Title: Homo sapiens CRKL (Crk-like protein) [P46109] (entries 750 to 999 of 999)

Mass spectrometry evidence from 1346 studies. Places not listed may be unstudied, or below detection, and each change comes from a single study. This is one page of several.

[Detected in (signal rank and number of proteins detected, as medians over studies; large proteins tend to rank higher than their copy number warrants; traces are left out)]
* astrocytes (Homo sapiens with Human immunodeficiency virus 1 with Severe acute respiratory syndrome coronavirus 2) [#2700 of 5600 (1 study)]
* H4 cells [#2600 of 5100 (1 study)]
* bladder cancer cell lines [#2600 of 4900 (1 study)]
* synovial membrane [#3100 of 7000 (1 study)]
* bile duct [#2600 of 4600 (1 study)]
* nasal epithelium ALI culture (Homo sapiens with Severe acute respiratory syndrome coronavirus 2) [#2500 of 4300 (1 study)]
* SW480 and SW620 cells [#2300 of 3700 (1 study)]
* OV231 cells [#3200 of 7200 (1 study)]
* nasal epithelium ALI culture [#2500 of 4300 (1 study)]
* pancreatic stellate cells [#2500 of 4200 (1 study)]
* glioblastoma stem cells [#2200 of 3400 (1 study)]
* HSMM-C3 cells [#2500 of 4100 (1 study)]
* testis [#3000 of 5700 (1 study)]
* HFF cells infected with parasites (Toxoplasma gondii with Homo sapiens) [#2500 of 4000 (1 study)]
* Mast97 cells [#3800 of 8700 (1 study)]
* bone marrow stromal stem cells [#2500 of 3700 (1 study)]
* placenta barrier model [#3500 of 7000 (1 study)]
* liver spheroids [#3300 of 5900 (1 study)]
* KCNR cells [#4000 of 8700 (1 study)]
* QBI-293 cells [#3700 of 7000 (1 study)]
* valve interstitial cells [#3900 of 7600 (1 study)]
* renal proximal tubular epithelial cells (Homo sapiens with BK polyomavirus) [#4100 of 7500 (1 study)]
* mammary xenograft tumor (Homo sapiens with Mus musculus) [#4200 of 8100 (1 study)]
* renal proximal tubular epithelial cells [#4100 of 7500 (1 study)]
* sperm [#4000 of 6800 (2 studies, 3400 to 4600)]
* proximal tubular epithelial cells [#4000 of 6400 (1 study)]
* N/TERT-1 keratinocytes [#4700 of 6900 (1 study)]

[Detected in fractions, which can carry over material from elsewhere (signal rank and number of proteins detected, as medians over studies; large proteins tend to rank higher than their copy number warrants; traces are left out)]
* K562 cells, lysosomal insoluble fraction [#160 of 3600 (1 study)]
* MOLM-14 cells, extracellular vesicles [#180 of 2800 (1 study)]
* HBEC34-KT cells, culture medium [#180 of 1400 (1 study)]
* THP-1 macrophages, culture medium [#130 of 430 (1 study)]
* LS1034 cells, culture medium [#480 of 5700 (1 study)]
* MIA PaCa-2 cells, soluble fraction [#290 of 2000 (1 study)]
* T128 cells, cell surface [#390 of 2800 (1 study)]
* HD-MB03 cells, nucleus [#340 of 2200 (1 study)]
* glioblastoma cells, culture medium [#370 of 2300 (1 study)]
* MIA PaCa-2 cells, culture medium [#400 of 2600 (1 study)]
* fibroblasts, cytosol (Homo sapiens with Murine respirovirus) [#600 of 5900 (1 study)]
* blood plasma, depleted of abundant proteins [#440 of 3000 (2 studies, 300 to 590)]
* leukocyte- and platelet-rich fibrin, culture medium [#260 of 900 (1 study)]
* fibroblasts, cytosol [#670 of 6100 (1 study)]
* HEK293 cells, cytosol [#510 of 3500 (1 study)]
* engineered vascular tissue, soluble extract [#790 of 8100 (1 study)]
* naive pluripotent stem cells, chromatin [#660 of 5600 (1 study)]
* stomach, ultrafiltrate below 10 kDa [#400 of 1700 (1 study)]
* pancreatic cancer cell lines, cell surface [#610 of 3600 (1 study)]
* engineered vascular tissue, ECM-enriched extract (guanidine) [#940 of 7800 (1 study)]
* HEK293F cells, cytosol [#580 of 2900 (1 study)]
* SW480 cells, culture medium [#770 of 5100 (1 study)]
* retina, lysis buffer extract [#740 of 4400 (1 study)]
* HEK293 cells, soluble fraction [#730 of 4300 (1 study)]
* THP-1 cells, culture medium [#500 of 2000 (1 study)]
* K562 cells, lysosomes [#700 of 3700 (1 study)]
* PANC-1 cells, culture medium [#630 of 2800 (1 study)]
* K562 cells, NP-40-soluble fraction [#870 of 5400 (1 study)]
* frontal cortex, sarkosyl-insoluble fraction [#550 of 2100 (1 study)]
* SU-DHL-5 cells, chromatin [#700 of 3400 (1 study)]
* HCT116 cells, cytoplasm [#670 of 3000 (2 studies, 640 to 690)]
* Jurkat cells, extracellular vesicles [#840 of 4600 (1 study)]
* spinal cord, synaptoneurosomes [#920 of 5500 (1 study)]
* N/TERT keratinocytes, cell surface [#660 of 2800 (1 study)]
* pancreatic cancer cell lines, culture medium [#830 of 4100 (1 study)]
* hippocampus, lysis buffer extract [#870 of 4300 (1 study)]
* lung cancer cell lines, culture medium [#870 of 4100 (1 study)]
* myotubes, culture medium [#680 of 2500 (1 study)]
* colorectal cancer cell lines, culture medium [#920 of 4100 (1 study)]
* HNSCC cell lines, culture medium [#790 of 3000 (1 study)]
* iPSC-derived astrocytes, culture medium [#820 of 3100 (1 study)]
* IMR-90 cells, soluble fraction [#1200 of 7100 (1 study)]
* HEK293T cells, lysosomes [#760 of 2600 (1 study)]
* fetal cortex cerebroids, cellular CHAPS-soluble fraction [#790 of 2700 (1 study)]
* HEK293F cells, cytoplasm [#1200 of 5700 (1 study)]
* MDA-MB-231 cells, cytosol [#1000 of 4200 (1 study)]
* BLaER1 cells, chromatin [#1100 of 4800 (1 study)]
* angular gyrus, sarkosyl-insoluble fraction [#1400 of 7500 (1 study)]
* HEK293T cells, extracellular vesicles [#1100 of 4200 (1 study)]
* iPSC-derived astrocytes, extracellular vesicles [#1000 of 3600 (1 study)]
* cancer-associated fibroblasts, culture medium [#1100 of 4100 (1 study)]
* cerebral cortex, microvessels [#1300 of 6100 (1 study)]
* iPSC-derived astrocytes, extracellular vesicles (Homo sapiens with JC polyomavirus) [#1100 of 3600 (1 study)]
* colorectal cancer organoids, culture medium [#1100 of 3700 (1 study)]
* angular gyrus, Sarkosyl-soluble fraction [#1200 of 4000 (1 study)]
* retina, RIPA buffer extract [#1300 of 4600 (1 study)]
* LAPC-4 cells, extracellular vesicles [#1500 of 5600 (1 study)]
* NGP cells, plasma membrane [#1500 of 5500 (1 study)]
* cerebral cortex, synaptoneurosomes [#1500 of 5400 (1 study)]
* HEK293F cells, nucleus [#1500 of 5100 (1 study)]
* foreskin fibroblasts, cytoplasm [#1700 of 5900 (1 study)]

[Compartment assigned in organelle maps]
* cytosol [U2OS cells, HEK293 cells, SGBS adipocytes, SGBS preadipocytes, THP-1 cells, iNeurons, A549 cells]
* cytoplasm [MRC-5 cells, fibroblasts]

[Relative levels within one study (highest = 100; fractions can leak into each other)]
* haematopoietic and lymphoid cancer cell lines 100, kidney cancer cell lines 49, large intestine cancer cell lines 48, esophagus cancer cell lines 46, down to pleura cancer cell lines 27
* HCC1954 cells 100, HCC1569 cells 81, LCC2 cells 72, HCC1937 cells 70, down to SK-BR-3 cells 57
* cortical neurons 100, neural progenitor cells 84, induced pluripotent stem cells 36
* Caki-2 cells 100, ACHN cells 54, A-498 cells 45, Caki-1 cells 42, down to ECRF24 cells 14
* SET-2 cells 100, PL-21 cells 87, OCI-AML3 cells 80, Kasumi-1 cells 78, down to U-937 cells 28
* COR-L24 cells 100, TT cells 46, SU.86.86 cells 42, KYSE-270 cells 27
* embryonic stem cells 100, 2102Ep cells 92, foreskin fibroblasts 43
* U2OS cells 100, HEK293T cells 91, HCT116 cells 60, RPE1 cells 56
* SNU-182 cells 100, Huh7 cells 32, Hep3B cells 31, HuH-6 cells 15, down to HuH-1 cells 9
* K562 cells 100, A431 cells 30, Jurkat cells 30, LPS141 cells 25, down to SK-MEL-2 cells 10
* SW1990 cells 100, AsPC-1 cells 97, MIA PaCa-2 cells 69, HPAC cells 61, down to Panc 10.05 cells 52
* SNU-182 cells 100, Huh7 cells 32, Hep3B cells 31, Huh-6 cells 15, down to HuH-1 cells 9
* CaOV3 cells 100, NIH:OVCAR-3 cells 64, A2780 cells 52, IGROV1 cells 50, down to OVSAHO cells 36
* bone marrow reticulocytes 100, reticulocytes 68, red blood cells 36
* fractions of neural stem cells: cytosol 100, whole 89, nucleus 38
* K562 cells 100, NOMO-1 cells 21, MOLM-16 cells 20
* fractions of HEK293T cells: REEP5-positive ER membrane vesicles 100, microsomes 41, whole 29

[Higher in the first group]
* term vs second trimester gestation — extracellular vesicles isolated from human amniotic fluid — 2.5× (n=6)
* activated platelet-rich plasma vs platelet-poor plasma — blood plasma fractions of elderly patients after depletion of abundant proteins — 3.2× (n=32)
* COVID-19 patients vs healthy controls — high-abundance-protein-depleted serum from adult humans — 1.3× (n=7)
* 3D culture vs 2D culture — human C3A hepatocellular carcinoma cells — 1.9× (n=3)
* SARS-CoV-2 infection (24 h) vs mock — human Calu-3 cells — 1.5× (n=3)
* day 70 vs day 0 of differentiation — human cerebral organoids derived from stem cells — 1.4× (n=4)
* day 120 vs day 0 of differentiation — human cerebral organoids derived from stem cells — 1.4× (n=4)
* subarachnoid hemorrhage vs control — cerebrospinal fluid from human patients — 2× (n=4)
* conversion into adipocyte-like cells vs non-converted fibroblasts — normal human dermal fibroblasts cultured in vitro — 2.7× (n=6)
* heat shock vs control — crude chromatin fraction of human HEK293 cells — 3.7× (n=3)
* induced hepatocytes vs iPSCs, both control — induced hepatocytes differentiated from human iPSCs in culture vs human induced pluripotent stem cells — 1.5× (n=5)
* day 2 vs day 0 of neuronal differentiation — H9 human embryonic stem cells differentiating into induced neurons by NGN2 induction — 1.4× (n=2)
* iPSC 201B7 vs parental dermal fibroblasts — human induced pluripotent stem cells 201B7 vs human dermal fibroblasts HDF1388 in culture — 1.8× (n=3)
* imatinib-resistant K562IR vs imatinib-sensitive K562 — exosomes from human K562 chronic myeloid leukemia cells — 2.9× (n=5)
* ATP6V1E1 knockdown vs non-targeting control — lysosomes isolated by Lyso-IP from human K562 CRISPRi cells (total lysosomal extract) — 1.5× (n=3)
* neural progenitor cells vs pluripotent stem cells — neural progenitor cells differentiated from human induced pluripotent stem cells vs human induced pluripotent stem cells — 2.3× (n=6)
* pancreatoblastoma vs normal — formalin-fixed paraffin-embedded pancreas tissue from people — 1.5× (n=9)
* STAU1 knockdown vs control — human RD embryonal rhabdomyosarcoma cells — 1.6× (n=3)
* day 8 vs day 0 of neuronal induction, 2D culture — human ReNcell neural stem cells differentiated into neurons — 1.5× (n=2)
* 10 µM TBBPS vs DMSO (8 days) — in vitro differentiated human SGBS adipocytes — 1.6× (n=4)
* 4 days vs 0 min of differentiation — human pluripotent stem cells differentiating into cerebral organoids — 1.3× (n=4)
* DOT1L inhibitor plus EZH2 inhibitor vs DMSO — human SU-DHL-6 diffuse large B cell lymphoma cells — 1.6× (n=4)
* early-onset Alzheimer's disease vs age-matched cognitively unimpaired younger controls — post-mortem middle temporal lobe grey matter from human donors — 1.5× (n=11)
* H2O2 (5 min) vs untreated — chromatin fraction of human U2OS cells — 1.5× (n=4)
* H2O2 (60 min) vs untreated — chromatin fraction of human U2OS cells — 1.5× (n=4)
* stage T2-T3 grade 3 vs stage Ta grade 1 tumours — urothelial bladder cancer tissue from patients — 89× (n=6)
* CKD stage 5 vs healthy controls — urine of adult people — 3.6× (n=6)
* reconditioning with whole blood vs decellularized — tissue-engineered human veins — 1.5× (n=15)

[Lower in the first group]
* CR-1-31-B (10 nM, 36 h) vs DMSO — human A375 melanoma cells — 1.6× (n=4)
* EBV infection (2 days) vs uninfected — primary B cells isolated from human peripheral blood and cultured — 1.4× (n=3)
* EBV infection (4 days) vs uninfected — primary B cells isolated from human peripheral blood and cultured — 1.5× (n=3)
* EBV infection (7 days) vs uninfected — primary B cells isolated from human peripheral blood and cultured — 1.4× (n=3)
* EBV infection (14 days) vs uninfected — primary B cells isolated from human peripheral blood and cultured — 1.4× (n=3)
* EBV infection (28 days) vs uninfected — primary B cells isolated from human peripheral blood and cultured — 1.4× (n=3)
* adipogenic differentiation (14 days) vs undifferentiated — human bone marrow-derived mesenchymal stromal cells expanded in culture — 2.4× (n=5)
* cortical organoids (IDMA medium) vs undifferentiated iPSCs — 10-week cortical organoids differentiated from human induced pluripotent stem cells vs human induced pluripotent stem cells (UCLiOO017-A-1 line) — 1.5× (n=3)
* cortical organoids (BrainPhys medium) vs undifferentiated iPSCs — 10-week cortical organoids differentiated from human induced pluripotent stem cells vs human induced pluripotent stem cells (UCLiOO017-A-1 line) — 2.2× (n=3)
* ATRA (10 µM, 72 h) vs no ATRA, wild type — human HL-60 cells — 3.3× (n=2)
* miR-940 overexpression vs control pre-miR transfection — human HT-1080 fibrosarcoma cells — 2.9× (n=4)
* Ngn2-induced neurons (18 days) vs hiPSCs — human hiPSC-derived Ngn2-induced neurons vs human hiPSCs — 2.7× (n=2)
* 9 days of differentiation vs undifferentiated iPSCs — human iPSC-derived NGN2-induced glial-free excitatory neurons (igNeurons) differentiated from iPSCs — 1.5× (n=3)
* day 40 neurons vs undifferentiated iPSCs — human iPSC-derived NGN2-induced glial-free excitatory neurons (igNeurons) differentiated from iPSCs — 2.1× (n=3)
* aneurysm tissue without thrombus vs control aorta — infrarenal abdominal aorta tissue from human adults — 2.2× (n=5)
* day 7 of differentiation vs day 0 iPSCs — human Ff-I01 iPSCs differentiated into hepatocyte-like cells in 2D culture — 1.6× (n=3)
* day 9 of differentiation vs day 0 iPSCs — human Ff-I01 iPSCs differentiated into hepatocyte-like cells in 2D culture — 1.4× (n=3)
* day 11 of differentiation vs day 0 iPSCs — human Ff-I01 iPSCs differentiated into hepatocyte-like cells in 2D culture — 1.8× (n=3)
* day 13 of differentiation vs day 0 iPSCs — human Ff-I01 iPSCs differentiated into hepatocyte-like cells in 2D culture — 1.8× (n=3); this study has 2 more such comparisons
* chronic BRAF-inhibitor resistant vs parental, both DMSO-treated — human K029A melanoma cells — 1.8× (n=3)
* idiopathic pulmonary fibrosis vs non-ILD control — soluble protein fraction of human lung tissue — 2.9× (n=5)
* co-culture with neural progenitor cells vs spheroids alone — human MCF-7 breast cancer cells FACS-sorted from 3D spheroids — 1.6× (n=4)
* 3T3-L1A-derived extracellular vesicles (2 µg/ml, 48 h) vs untreated — human MCF-7 breast cancer cells — 1.8× (n=9)
* tamoxifen-resistant (TAMR) vs parental, both serum-starved and unstimulated — human MCF7 breast cancer cells — 1.6× (n=3)
* radioresistant vs parental (radiosensitive) — human MDA-MB-231 triple-negative breast cancer cells — 1.7× (n=3)
* 100 nM crenolanib vs DMSO control — extracellular vesicles secreted by human MOLM-14 acute myeloid leukemia cells — 2.2× (n=3)
* 10 nM crenolanib plus 50 nM HPI-1 vs DMSO control — extracellular vesicles secreted by human MOLM-14 acute myeloid leukemia cells — 1.8× (n=3)
* ZNF217 knockout vs wild type — human RC-K8 lymphoma cell clones — 1.4× (n=4)
* erythrocytes vs circulating reticulocytes — human erythrocytes isolated from peripheral blood vs human circulating reticulocytes isolated from peripheral blood — 1.8× (n=4)
* retinoic acid in 10% FBS for 6 days vs undifferentiated — human SH-SY5Y neuroblastoma cells — 1.9× (n=3)
* Sertoli cell only syndrome vs obstructive azoospermia with normal spermatogenesis — formalin-fixed paraffin-embedded testis biopsies from men with azoospermia — 3.5× (n=9)

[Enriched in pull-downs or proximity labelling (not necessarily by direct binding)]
* FLAG-AK2 pull-down vs empty vector pull-down, both SDA crosslinked in cells — anti-FLAG pull-downs from human 293 cells transfected with FLAG-AK2 vs anti-FLAG pull-downs from human 293 cells transfected with empty vector — 2.3× (n=3)
* IL-12alpha co-IP vs empty vector, both UV-irradiated — co-immunoprecipitates from transfected human cells — 3.8× (n=3)
* IL-23alpha co-IP vs empty vector, both UV-irradiated — co-immunoprecipitates from transfected human cells — 4.5× (n=3)
* APEX-KCNK3 pull-down vs YFP or empty-vector control — streptavidin pull-downs of biotinylated proteins from human cells expressing APEX constructs — quantified only in APEX-KCNK3 (n=3)
* RNA1.2 sense probe vs antisense probe — lncRNA RAP-MS pull-downs from human foreskin fibroblasts lytically infected with HCMV Toledo — quantified only in RNA1.2 sense (n=2)
* RBM42-APEX2 pull-down vs parental control without APEX2, untreated — streptavidin pull-downs of biotinylated nuclear proteins from human HCT116 cells — 4.5× (n=3)
* SH-SZT2 pull-down (starved) vs SH-GFP pull-down — anti-Strep pull-downs from human HEK293 Flp-In T-REx cells inducibly expressing SH-tagged bait — quantified only in SZT2 starved (n=6)
* APEX2-CFTR WT pull-down vs non-transfected cells — streptavidin pull-downs of biotinylated proteins from human HEK293 cells — quantified only in APEX2-CFTR WT (n=3)
* EHMT2-BirA*Flag pull-down vs BirA*Flag alone — streptavidin pull-downs from human HEK293 cells — 4.6× (n=3)
* GlcNAz labeling vs no GlcNAz — GlcNAz click-chemistry pull-downs from human HEK293T cells — 6.7× (n=3)
* BmTyr with Cu labeling vs untransfected — human HEK293T cells, nucleus proximity-labeling samples — quantified only in BmTyr Cu (n=3)
* HDAC1-BirA* pull-down vs BirA*-NLS — streptavidin pull-downs from human HEK293T cells transiently expressing BirA* fusion proteins — 3× (n=3)
* BirA*-CoREST1 pull-down vs BirA*-NLS — streptavidin pull-downs from human HEK293T cells transiently expressing BirA* fusion proteins — 3.2× (n=3)
* Myc-BirA*-PARP-7 proximity labeling vs GFP-PARP-7 control — NeutrAvidin pull-downs of biotinylated proteins from human HEK293T cells overexpressing PARP-7 fusion proteins — quantified only in BirA*-PARP-7 (n=2)
* N-terminal BirA-PAX3-FOXO1 proximity labelling vs BirA alone — streptavidin pull-downs of biotinylated proteins from human HEK293T cells — 4.1× (n=4)
* C-terminal BirA-PAX3-FOXO1 proximity labelling vs BirA alone — streptavidin pull-downs of biotinylated proteins from human HEK293T cells — 4.9× (n=4)
* APEX2-SEC24A vs APEX2 alone, in TECPR2 mutant cells — human 293T cells expressing APEX2 alone or APEX2-tagged ER exit site components — 2.1× (n=4)
* APEX2-SEC31A vs APEX2 alone, in TECPR2 mutant cells — human 293T cells expressing APEX2 alone or APEX2-tagged ER exit site components — 3.4× (n=4)
* PSMC2-BirA* pull-down vs BirA* alone — streptavidin pull-downs from human HEK293T (Flp-In T-REx 293) cells with tetracycline-induced expression of the biotin ligase BirA*, grown with biotin — 5.2× (n=4)
* HA-NS1 (F103/M106, G184) pull-down vs untransfected control — anti-HA pull-downs from human HEK293T cells — 23× (n=4)
* full-length HA-NS1 (PR8, S103/I106, G184) pull-down vs untransfected control — anti-HA pull-downs from human HEK293T cells — 3.6× (n=4)
* APEX-p62 pull-down vs APEX alone — APEX proximity-labelling pull-downs from human HEK293T cells — 2.8× (n=5)
* AKAP2 pull-down vs empty vector pull-down — Strep-Tactin pull-downs from human HEK293T cells — quantified only in AKAP2 bait (n=3)
* SunTag-lamin A vs untagged lamin A — streptavidin pull-downs from paraformaldehyde-fixed human HEK293T cells expressing lamin A, labelled in trans with scFv-APEX2 — 2.1× (n=3)
* single-stranded DNA oligomer 034 pull-down vs beads only — lysates of interferon-treated, differentiated HBV-replicating HepG2H1.3 cells, pulled down with streptavidin beads — 2× (n=4)
* single-stranded DNA oligomer 035 pull-down vs beads only — lysates of interferon-treated, differentiated HBV-replicating HepG2H1.3 cells, pulled down with streptavidin beads — 2.4× (n=4)
* C-SH2 inhibitor peptide beads vs control beads without peptide — pull-downs with immobilised C-SH2 inhibitor peptide beads from human Jurkat T cell lysate vs pull-downs with control beads without peptide from human Jurkat T cell lysate — 12× (n=4)
* HA-PEAK3 pull-down vs empty vector pull-down, no EGF — anti-HA pull-downs from human MCF-10A cells — quantified only in PEAK3 no EGF (n=3)
* HA-PEAK3 pull-down vs empty vector pull-down, both with EGF for 5 min — anti-HA pull-downs from human MCF-10A cells — quantified only in PEAK3 EGF (n=3)
* TRIM24 pull-down vs IgG — RIME pull-downs from human MCF-7 cells — quantified only in MCF-7 TRIM24 (n=4)
* DDR1 pY484 phosphopeptide pull-down vs blocked beads — pull-downs from a mixed lysate of human Jurkat, MCF-7, MV4-11 and SK-N-BE2 cells — 200× (n=14, technical repeats)
* BirA-KINDLIN3 vs wild type, both with biotin — streptavidin pull-downs from human NB4 promyelocytic leukemia cells differentiated with ATRA for 7 days — quantified only in BirA-KINDLIN3 + biotin (n=3)
* surface-biotinylated capture vs control capture, hypoxia — streptavidin pull-downs from patient-derived glioblastoma culture U3017MG — 13× (n=3)
* GFP-VPS4a pull-down vs GFP control pull-down — anti-GFP pull-downs from human U2OS cells — 4.5× (n=3)
* surface-biotinylated capture vs control capture, normoxia — streptavidin pull-downs from human U87MG glioma cells — quantified only in Surface normoxia (n=3)
* surface-biotinylated capture vs control capture, hypoxia — streptavidin pull-downs from human U87MG glioma cells — quantified only in Surface hypoxia (n=3)
* FRS2-APEX2 pull-down vs FRS2-mNeonGreen no-APEX control, in serum-free medium — streptavidin pull-downs of biotin-phenol-labeled proteins from human UW228 medulloblastoma cells expressing FRS2 fusions — 2.8× (n=3)

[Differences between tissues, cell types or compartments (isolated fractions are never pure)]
* embryonal carcinoma cells vs foreskin fibroblasts — Homo sapiens — 2.3× higher (n=3)
* anion exchange late peak vs protein extract — guanidine-HCl extracts of thoracic aortic aneurysm tissue from patients — quantified only in Protein extract (n=4)
* heparin cation exchange peak vs protein extract — guanidine-HCl extracts of thoracic aortic aneurysm tissue from patients — 4.7× lower (n=4)
* nucleus vs cytosol, resting cells — Homo sapiens CD4+ T cells — 4.4× lower (n=3)
* membrane/organelle fraction vs cytosol, resting cells — Homo sapiens CD4+ T cells — 3.4× lower (n=3)
* isolated cerebral vessels vs bulk cortical tissue — cortical brain tissue of healthy adult humans — 8.6× lower (n=4)
* nucleus vs cytoplasm in mock-infected cells — Homo sapiens cultured cells — 3.6× lower (n=4)
* embryonic stem cells vs foreskin fibroblasts — Homo sapiens — 2.3× higher (n=3)
* fibroblasts vs embryonic stem cells — Homo sapiens — 1.7× lower (n=3)
* foreskin fibroblasts vs H9 embryonic stem cells — Homo sapiens — 1.4× lower (n=3)
* foreskin fibroblasts vs HS980 embryonic stem cells — Homo sapiens — 1.3× lower (n=3)
* nuclear vs cytoplasmic fraction, mock-infected — Homo sapiens foreskin fibroblasts — 3.4× lower (n=3)
* neurites vs somata, wild-type ZNF804A — Homo sapiens iPSC-derived cortical neurons — 1.5× higher (n=5)
* 100,000 g pellet vs 10,000 g pellet — extracellular vesicles from conditioned medium of human Jurkat cells — 3.7× higher (n=3)
* KURAMOCHI vs CAOV3 cells — Homo sapiens — 2.1× lower (n=6)
* nucleus vs whole cell input — human neural stem cells — 2× lower (n=4)
* nucleus vs cytosol — human neural stem cells — 2.3× lower (n=4)
* PC3 vs 22RV1 cells, both vehicle controls in full medium — Homo sapiens — 2.1× lower (n=2)
* SCC-25 cells vs HSC-6 cells — Homo sapiens — 1.8× lower (n=3)
* small extracellular vesicles vs cell lysate — human SW480 colorectal cancer cells — 2.4× higher (n=3)
* large extracellular vesicles vs cell lysate — human SW480 colorectal cancer cells — 2.4× higher (n=3)
* small extracellular vesicles vs cell lysate — human SW620 colorectal cancer cells — 2.3× higher (n=3)
* large extracellular vesicles vs cell lysate — human SW620 colorectal cancer cells — 2.8× higher (n=3)
* small membrane-bound remnants vs cell lysate — human SW620 colorectal cancer cells — 1.8× higher (n=3)

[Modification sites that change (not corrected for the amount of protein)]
* K189 acetylation (P46109): MS-275 (3 µM, 24 h) vs untreated — human HAP1 cells — 1.4× lower (n=3)
* S107 phosphorylation (P46109): DYRK1A(WT)-SFB overexpression vs parental — human RPE-1 retinal pigment epithelial cells — 4× higher (n=4)
* S107 phosphorylation (P46109): kinase-dead DYRK1A(K188R)-SFB vs wild-type DYRK1A-SFB overexpression — human RPE-1 retinal pigment epithelial cells — 4.8× lower (n=4)
* S112 phosphorylation (P46109): 2 µM rosiglitazone vs solvent control — differentiated human SGBS adipocytes at day 12 — 4.9× higher (n=4)
* Y105 phosphorylation (P46109): SCF (8 min) vs untreated — human skin-derived mast cells cultured from skin — quantified only in SCF 8 min (n=3)
* Y105 phosphorylation (P46109): SCF (30 min) vs untreated — human skin-derived mast cells cultured from skin — quantified only in SCF 30 min (n=3)
* Y105 phosphorylation (P46109): SCF (8 min) vs untreated — human skin-derived mast cells cultured from foreskin tissue — quantified only in SCF 8 min (n=3)
* Y105 phosphorylation (P46109): SCF (30 min) vs untreated — human skin-derived mast cells cultured from foreskin tissue — quantified only in SCF 30 min (n=3)
* Y132 tyrosine phosphorylation (P46109): 3-IB-PP1 (15 min) vs DMSO — human TMD8 B-cell lymphoma cells expressing analog-sensitive CSK-T266G — 2.9× higher (n=2)
* Y207 phosphorylation (P46109): 10% serum (10 min) vs untreated — human HaCaT cells — 1.9× higher (n=4)
* Y207 phosphorylation (P46109): imatinib vs untreated in K562 — human K562 chronic myeloid leukemia cells and their imatinib-resistant derivative ImR — 1.9× lower (n=4)
* Y207 phosphorylation (P46109): 1 day vs 0 min of differentiation — human pluripotent stem cells differentiating into cerebral organoids — 1.4× higher (n=4)
* Y207 phosphorylation (P46109): 4 days vs 0 min of differentiation — human pluripotent stem cells differentiating into cerebral organoids — 2× higher (n=4)
* Y207 phosphorylation (P46109): 8 days vs 0 min of differentiation — human pluripotent stem cells differentiating into cerebral organoids — 1.7× higher (n=4)
* Y251 phosphorylation (P46109): 30 min anti-IgM stimulation vs unstimulated, both with DMSO solvent — human BL-2 Burkitt lymphoma cells — 1.9× higher (n=2)
* Y251 phosphotyrosine (P46109): CRP-XL (10 µg/ml, 5 min) vs resting — washed blood platelets from healthy adult volunteers — 1.6× higher (n=5)
* Y251 tyrosine phosphorylation (P46109): CSK inhibitor (15 min) vs DMSO — human DOHH2 B-cell lymphoma cells — 9.8× higher (n=3)
* Y251 tyrosine phosphorylation (P46109): CSK inhibitor (120 min) vs DMSO — human DOHH2 B-cell lymphoma cells — 2.4× higher (n=3)
* Y251 tyrosine phosphorylation (P46109): CSK inhibitor (15 min) vs DMSO — human HBL1 B-cell lymphoma cells — 5.7× higher (n=3)
* Y251 tyrosine phosphorylation (P46109): CSK inhibitor (120 min) vs DMSO — human HBL1 B-cell lymphoma cells — 1.6× higher (n=3)
* Y251 phosphorylation (P46109): imatinib vs untreated in K562 — human K562 chronic myeloid leukemia cells and their imatinib-resistant derivative ImR — 3.7× lower (n=4)
* Y251 tyrosine phosphorylation (P46109): 3-IB-PP1 (15 min) vs DMSO — human TMD8 B-cell lymphoma cells expressing analog-sensitive CSK-T266G — 3.3× higher (n=2)
* Y251 tyrosine phosphorylation (P46109): 3-IB-PP1 (120 min) vs DMSO — human TMD8 B-cell lymphoma cells expressing analog-sensitive CSK-T266G — 2× higher (n=2)